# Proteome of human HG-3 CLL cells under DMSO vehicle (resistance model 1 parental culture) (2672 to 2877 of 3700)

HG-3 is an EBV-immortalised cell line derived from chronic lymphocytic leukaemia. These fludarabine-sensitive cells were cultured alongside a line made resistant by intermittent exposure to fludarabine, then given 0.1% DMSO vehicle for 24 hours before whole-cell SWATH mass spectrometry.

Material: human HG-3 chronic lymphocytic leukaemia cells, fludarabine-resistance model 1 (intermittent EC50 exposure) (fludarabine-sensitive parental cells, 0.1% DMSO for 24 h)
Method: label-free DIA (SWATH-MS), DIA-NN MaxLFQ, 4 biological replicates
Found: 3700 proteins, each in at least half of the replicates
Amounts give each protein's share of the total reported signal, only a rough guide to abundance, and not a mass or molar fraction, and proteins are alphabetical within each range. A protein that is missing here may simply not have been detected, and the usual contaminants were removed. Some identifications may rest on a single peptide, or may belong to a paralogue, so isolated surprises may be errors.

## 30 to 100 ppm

| Gene | Name |
| --- | --- |
| ABCA7 | Phospholipid-transporting ATPase ABCA7 |
| ABCB10 | ATP-binding cassette sub-family B member 10, mitochondrial |
| ABCD3 | ATP-binding cassette sub-family D member 3 |
| ABI1 | Abl interactor 1 |
| ACSL5 | Long-chain-fatty-acid--CoA ligase 5 |
| ACTR1B | Beta-centractin |
| ACTR8 | Actin-related protein 8 |
| ADD3 | Gamma-adducin |
| ADPRH | ADP-ribosylhydrolase ARH1 |
| AGFG2 | Arf-GAP domain and FG repeat-containing protein 2 |
| AKT2 | RAC-beta serine/threonine-protein kinase |
| AMDHD2 | N-acetylglucosamine-6-phosphate deacetylase |
| ANAPC2 | Anaphase-promoting complex subunit 2 |
| ANKFY1 | Rabankyrin-5 |
| APOOL | MICOS complex subunit MIC27 |
| ARID3B | AT-rich interactive domain-containing protein 3B |
| ARMC1 | Armadillo repeat-containing protein 1 |
| ARMCX3 | Armadillo repeat-containing X-linked protein 3 |
| ARPC1A | Actin-related protein 2/3 complex subunit 1A |
| ARRB1 | Beta-arrestin-1 |
| ATXN1 | Ataxin-1 |
| BAZ2A | Bromodomain adjacent to zinc finger domain protein 2A |
| BMP2K | BMP-2-inducible protein kinase |
| BOD1L1 | Biorientation of chromosomes in cell division protein 1-like 1 |
| BRAT1 | Integrator complex assembly factor BRAT1 |
| CAPZA2 | F-actin-capping protein subunit alpha-2 |
| CCR7 | C-C chemokine receptor type 7 |
| CD82 | CD82 antigen |
| CDKN2AIP | CDKN2A-interacting protein |
| CERT1 | Ceramide transfer protein |
| CHD8 | Chromodomain-helicase-DNA-binding protein 8 |
| CHP1 | Calcineurin B homologous protein 1 |
| CIAO2A | Cytosolic iron-sulfur assembly component 2A |
| CLPTM1L | Lipid scramblase CLPTM1L |
| CNOT10 | CCR4-NOT transcription complex subunit 10 |
| COMMD2 | COMM domain-containing protein 2 |
| COQ5 | 2-methoxy-6-polyprenyl-1,4-benzoquinol methylase, mitochondrial |
| CPPED1 | Serine/threonine-protein phosphatase CPPED1 |
| CR2 | Complement receptor type 2 |
| CSNK2A2 | Casein kinase II subunit alpha' |
| CTSZ | Cathepsin Z |
| CZIB | CXXC motif containing zinc binding protein |
| DDX3Y | ATP-dependent RNA helicase DDX3Y |
| DERL2 | Derlin-2 |
| DHRS1 | Dehydrogenase/reductase SDR family member 1 |
| DYNLT1 | Dynein light chain Tctex-type 1 |
| EED | Polycomb protein EED |
| ELMOD2 | ELMO domain-containing protein 2 |
| EPB41 | Protein 4.1 |
| EPS15L1 | Epidermal growth factor receptor substrate 15-like 1 |
| ERCC3 | General transcription and DNA repair factor IIH helicase/translocase subunit XPB |
| ETS1 | Protein C-ets-1 |
| EXOC2 | Exocyst complex component 2 |
| EXOC7 | Exocyst complex component 7 |
| FKBP2 | Peptidyl-prolyl cis-trans isomerase FKBP2 |
| FN3KRP | Ketosamine-3-kinase |
| FOCAD | Focadhesin |
| FOXK1 | Forkhead box protein K1 |
| GLCCI1 | Glucocorticoid-induced transcript 1 protein |
| GLTP | Glycolipid transfer protein |
| GNL3L | Guanine nucleotide-binding protein-like 3-like protein |
| GOLPH3 | Golgi phosphoprotein 3 |
| GPATCH11 | G patch domain-containing protein 11 |
| GPATCH8 | G patch domain-containing protein 8 |
| GPX1 | Glutathione peroxidase 1 |
| GTPBP1 | GTP-binding protein 1 |
| HAUS5 | HAUS augmin-like complex subunit 5 |
| HEATR5B | HEAT repeat-containing protein 5B |
| HELLS | Lymphoid-specific helicase |
| HMGN2 | Non-histone chromosomal protein HMG-17 |
| HPF1 | Histone PARylation factor 1 |
| HSBP1 | Heat shock factor-binding protein 1 |
| HSD17B8 | (3R)-3-hydroxyacyl-CoA dehydrogenase |
| HSF1 | Heat shock factor protein 1 |
| HSPA13 | Heat shock 70 kDa protein 13 |
| IFIT5 | Interferon-induced protein with tetratricopeptide repeats 5 |
| INO80E | INO80 complex subunit E |
| INPPL1 | Phosphatidylinositol 3,4,5-trisphosphate 5-phosphatase 2 |
| INTS12 | Integrator complex subunit 12 |
| IRF2BP2 | Interferon regulatory factor 2-binding protein 2 |
| ITGAL | Integrin alpha-L |
| ITGB1 | Integrin beta-1 |
| KIF3A | Kinesin-like protein KIF3A |
| LACTB | Serine beta-lactamase-like protein LACTB, mitochondrial |
| LIMD1 | LIM domain-containing protein 1 |
| LMF2 | Lipase maturation factor 2 |
| LRPAP1 | Alpha-2-macroglobulin receptor-associated protein |
| MAIP1 | m-AAA protease-interacting protein 1, mitochondrial |
| MAPK1IP1L | MAPK-interacting and spindle-stabilizing protein-like |
| MARCHF5 | E3 ubiquitin-protein ligase MARCHF5 |
| MCAT | Malonyl-CoA-acyl carrier protein transacylase, mitochondrial |
| MCM3AP | Germinal-center associated nuclear protein |
| MECR | Enoyl-[acyl-carrier-protein] reductase, mitochondrial |
| MED17 | Mediator of RNA polymerase II transcription subunit 17 |
| METTL13 | eEF1A lysine and N-terminal methyltransferase |
| MMAA | Methylmalonic aciduria type A protein, mitochondrial |
| MMGT1 | ER membrane protein complex subunit 5 |
| MPHOSPH10 | U3 small nucleolar ribonucleoprotein protein MPP10 |
| MRPL3 | Large ribosomal subunit protein uL3m |
| MRPL44 | Large ribosomal subunit protein mL44 |
| MRPL48 | Large ribosomal subunit protein mL48 |
| MRPS6 | Small ribosomal subunit protein bS6m |
| MRPS9 | Small ribosomal subunit protein uS9m |
| MTOR | Serine/threonine-protein kinase mTOR |
| MTPAP | Poly(A) RNA polymerase, mitochondrial |
| MTPN | Myotrophin |
| MYO18A | Unconventional myosin-XVIIIa |
| N4BP1 | NEDD4-binding protein 1 |
| NDUFB3 | NADH dehydrogenase [ubiquinone] 1 beta subcomplex subunit 3 |
| NEK7 | Serine/threonine-protein kinase Nek7 |
| NELFCD | Negative elongation factor C/D |
| NEMF | Ribosome quality control complex subunit NEMF |
| NFKBIB | NF-kappa-B inhibitor beta |
| NIPSNAP1 | Protein NipSnap homolog 1 |
| NKAP | NF-kappa-B-activating protein |
| NMNAT1 | Nicotinamide/nicotinic acid mononucleotide adenylyltransferase 1 |
| NMRAL1 | NmrA-like family domain-containing protein 1 |
| NT5DC3 | 5'-nucleotidase domain-containing protein 3 |
| NUP58 | Nucleoporin p58/p45 |
| NUP85 | Nuclear pore complex protein Nup85 |
| OARD1 | ADP-ribose glycohydrolase OARD1 |
| ORC5 | Origin recognition complex subunit 5 |
| PAK1 | Serine/threonine-protein kinase PAK 1 |
| PANK4 | 4'-phosphopantetheine phosphatase |
| PARL | Presenilin-associated rhomboid-like protein, mitochondrial |
| PARP14 | Protein mono-ADP-ribosyltransferase PARP14 |
| PAWR | PRKC apoptosis WT1 regulator protein |
| PCF11 | Pre-mRNA cleavage complex 2 protein Pcf11 |
| PCYT1A | Choline-phosphate cytidylyltransferase A |
| PHIP | PH-interacting protein |
| PIGT | GPI-anchor transamidase component PIGT |
| POLR1E | DNA-directed RNA polymerase I subunit RPA49 |
| POLR3F | DNA-directed RNA polymerase III subunit RPC6 |
| PPIG | Peptidyl-prolyl cis-trans isomerase G |
| PPP2R5E | Serine/threonine-protein phosphatase 2A 56 kDa regulatory subunit epsilon isoform |
| PTPA | Serine/threonine-protein phosphatase 2A activator |
| PTRH2 | Peptidyl-tRNA hydrolase 2, mitochondrial |
| PUDP | Pseudouridine-5'-phosphatase |
| RAB11B | Ras-related protein Rab-11B |
| RAP2B | Ras-related protein Rap-2b |
| RBCK1 | RanBP-type and C3HC4-type zinc finger-containing protein 1 |
| RBM19 | Probable RNA-binding protein 19 |
| RBM38 | RNA-binding protein 38 |
| RBM5 | RNA-binding protein 5 |
| RHEB | GTP-binding protein Rheb |
| RHOT1 | Mitochondrial Rho GTPase 1 |
| RIOK1 | Serine/threonine-protein kinase RIO1 |
| RNF20 | E3 ubiquitin-protein ligase BRE1A |
| RPL7L1 | Ribosomal protein uL30-like |
| RRP8 | Ribosomal RNA-processing protein 8 |
| RXRB | Retinoic acid receptor RXR-beta |
| SAMD1 | Sterile alpha motif domain-containing protein 1 |
| SAMD9 | Sterile alpha motif domain-containing protein 9 |
| SARM1 | NAD(+) hydrolase SARM1 |
| SBNO1 | Protein strawberry notch homolog 1 |
| SCLY | Selenocysteine lyase |
| SEC24D | Protein transport protein Sec24D |
| SH3GLB2 | Endophilin-B2 |
| SLC25A20 | Mitochondrial carnitine/acylcarnitine carrier protein |
| SLC4A2 | Anion exchange protein 2 |
| SLC9A7 | Sodium/hydrogen exchanger 7 |
| SMARCD1 | SWI/SNF-related matrix-associated actin-dependent regulator of chromatin subfamily D member 1 |
| SMNDC1 | Survival of motor neuron-related-splicing factor 30 |
| SMYD5 | Protein-lysine N-trimethyltransferase SMYD5 |
| SNX15 | Sorting nexin-15 |
| SNX27 | Sorting nexin-27 |
| SNX6 | Sorting nexin-6 |
| SPRYD4 | SPRY domain-containing protein 4 |
| STAG1 | Cohesin subunit SA-1 |
| STAT5B | Signal transducer and activator of transcription 5B |
| STAT6 | Signal transducer and activator of transcription 6 |
| STEEP1 | STING ER exit protein |
| STK38L | Serine/threonine-protein kinase 38-like |
| STX11 | Syntaxin-11 |
| STX5 | Syntaxin-5 |
| SUZ12 | Polycomb protein SUZ12 |
| SYF2 | Pre-mRNA-splicing factor SYF2 |
| TBCEL | Tubulin-specific chaperone cofactor E-like protein |
| TERF2IP | Telomeric repeat-binding factor 2-interacting protein 1 |
| TEX264 | Testis-expressed protein 264 |
| TFCP2 | Alpha-globin transcription factor CP2 |
| THEM6 | Protein THEM6 |
| THOC2 | THO complex subunit 2 |
| TIMM17B | Mitochondrial import inner membrane translocase subunit Tim17-B |
| TM9SF4 | Transmembrane 9 superfamily member 4 |
| TMEM205 | Transmembrane protein 205 |
| TUT1 | Speckle targeted PIP5K1A-regulated poly(A) polymerase |
| UBQLN2 | Ubiquilin-2 |
| UNC119 | Protein unc-119 homolog A |
| URI1 | Unconventional prefoldin RPB5 interactor 1 |
| USP24 | Ubiquitin carboxyl-terminal hydrolase 24 |
| VPS37B | Vacuolar protein sorting-associated protein 37B |
| VWA5A | von Willebrand factor A domain-containing protein 5A |
| WASHC4 | WASH complex subunit 4 |
| WDR33 | pre-mRNA 3' end processing protein WDR33 |
| WDR4 | tRNA (guanine-N(7)-)-methyltransferase non-catalytic subunit WDR4 |
| XPNPEP3 | Xaa-Pro aminopeptidase 3 |
| XPO4 | Exportin-4 |
| XRCC4 | DNA repair protein XRCC4 |
| YME1L1 | ATP-dependent zinc metalloprotease YME1L1 |
| YTHDF3 | YTH domain-containing family protein 3 |
| ZAP70 | Tyrosine-protein kinase ZAP-70 |
| ZC3H7A | Zinc finger CCCH domain-containing protein 7A |
| ZFP91 | E3 ubiquitin-protein ligase ZFP91 |
| ZNF318 | Zinc finger protein 318 |
| ZNF609 | Zinc finger protein 609 |